LOC100525876 ATPase family AAA domain-containing protein 3, Sus scrofa

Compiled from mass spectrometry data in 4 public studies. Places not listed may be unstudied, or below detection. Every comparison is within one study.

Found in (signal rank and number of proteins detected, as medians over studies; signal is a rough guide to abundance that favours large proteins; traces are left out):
- granulosa cells  #560 of 4300 (1 study)
- oocytes  #420 of 1700 (1 study)
- artery  #550 of 2100 (1 study)
- pituitary gland  #2200 of 6400 (1 study)